**Escherichia coli K-12 adhered to soft (44 Pa) versus stiffer (2 kPa) hyaluronic acid hydrogels**

GFP-expressing Escherichia coli K-12 cells were allowed to attach for 3 h to hyaluronic acid hydrogels of two stiffnesses, about 44 Pa and about 2 kPa. Proteins of the attached cells were compared by label-free LC-MS/MS. The softest, most hydrated gel is the surface bacteria colonize least: fewer cells adhere and almost no biofilm matrix forms.

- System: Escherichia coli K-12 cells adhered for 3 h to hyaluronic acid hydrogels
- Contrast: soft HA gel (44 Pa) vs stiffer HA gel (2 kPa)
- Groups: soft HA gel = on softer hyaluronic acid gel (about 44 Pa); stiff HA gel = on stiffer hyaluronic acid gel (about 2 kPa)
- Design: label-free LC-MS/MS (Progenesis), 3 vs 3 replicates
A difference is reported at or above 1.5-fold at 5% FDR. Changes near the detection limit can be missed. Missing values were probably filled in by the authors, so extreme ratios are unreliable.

Of 953 proteins tested, 33 were higher and 7 lower in “soft HA gel” than in “stiff HA gel”.

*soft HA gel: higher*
gene	protein id	name	factor	replicates agreeing	q
secY	P0AGA2	Protein translocase subunit SecY	17x	3/3	0.02
rnr	P21499	Ribonuclease R	4.9x	3/3	0.02
rpmA	P0A7L8	Large ribosomal subunit protein bL27	4.5x	3/3	0.004
rplP	P0ADY7	Large ribosomal subunit protein uL16	4.5x	3/3	0.004
rpmC	P0A7M6	Large ribosomal subunit protein uL29	4.4x	3/3	0.03
rpsN	P0AG59	Small ribosomal subunit protein uS14	4x	3/3	0.04
ychN	P0AB52	Protein YchN	3.8x	3/3	0.02
rplV	P61175	Large ribosomal subunit protein uL22	3.8x	3/3	0.03
rpsS	P0A7U3	Small ribosomal subunit protein uS19	3.6x	3/3	0.02
rpoD	P00579	RNA polymerase sigma factor RpoD	3.6x	3/3	0.03
damX	P11557	Cell division protein DamX	3.5x	3/3	0.03
rpsL	P0A7S3	Small ribosomal subunit protein uS12	3.2x	3/3	0.02
rpsU	P68679	Small ribosomal subunit protein bS21	3.2x	3/3	0.01
zapB	P0AF36	Cell division protein ZapB	3.1x	3/3	0.01
rpmB	P0A7M2	Large ribosomal subunit protein bL28	3.1x	3/3	0.01
rpsK	P0A7R9	Small ribosomal subunit protein uS11	3x	3/3	0.01
rpsT	P0A7U7	Small ribosomal subunit protein bS20	3x	3/3	0.01
deaD	P0A9P6	ATP-dependent RNA helicase DeaD	2.9x	3/3	0.02
der	P0A6P5	GTPase Der	2.8x	3/3	0.04
rpsM	P0A7S9	Small ribosomal subunit protein uS13	2.6x	3/3	0.02
smpB	P0A832	SsrA-binding protein	2.5x	3/3	0.03
rplQ	P0AG44	Large ribosomal subunit protein bL17	2.5x	3/3	0.05
treB	P36672	PTS system trehalose-specific EIIBC component	2.5x	3/3	0.03
rpmE	P0A7M9	Large ribosomal subunit protein bL31	2.4x	3/3	0.02
slyB	P0A905	Outer membrane lipoprotein SlyB	2.4x	3/3	0.01
rpsP	P0A7T3	Small ribosomal subunit protein bS16	2.3x	3/3	0.02
rplO	P02413	Large ribosomal subunit protein uL15	2.1x	3/3	0.02
hfq	P0A6X3	RNA-binding protein Hfq	2x	3/3	0.02
rpsR	P0A7T7	Small ribosomal subunit protein bS18	1.9x	3/3	0.01
ndh	P00393	Type II NADH:quinone oxidoreductase	1.7x	3/3	0.03
rplK	P0A7J7	Large ribosomal subunit protein uL11	1.7x	3/3	0.04
trxA	P0AA25	Thioredoxin 1	1.6x	3/3	0.03
dksA	P0ABS1	RNA polymerase-binding transcription factor DksA	1.6x	3/3	0.02

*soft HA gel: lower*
gene	protein id	name	factor	replicates agreeing	q
ygeW	Q46803	Putative carbamoyltransferase YgeW	4.9x	3/3	0.03
ygeX	P66899	Diaminopropionate ammonia-lyase	4.7x	3/3	0.03
ygeY	P65807	Uncharacterized protein YgeY	4.4x	3/3	0.03
ygfM	P64557	Uncharacterized protein YgfM	2.7x	3/3	0.03
nemA	P77258	N-ethylmaleimide reductase	2.1x	3/3	0.01
sdhB	P07014	Succinate dehydrogenase iron-sulfur subunit	1.6x	3/3	0.04
cdd	P0ABF6	Cytidine deaminase	1.5x	3/3	0.02

On the soft gel, ribosomal proteins from both subunits rise together, as do other translation- and RNA-related factors such as Hfq, DksA, SmpB, DeaD, Der, RNase R and the housekeeping sigma factor RpoD. The protein translocase SecY shows the largest increase. A broad rise in ribosomal proteins usually reflects a shift in growth state rather than regulation of single proteins, and the proteins lower on the soft gel include the neighbouring ygeW, ygeX and ygeY gene products.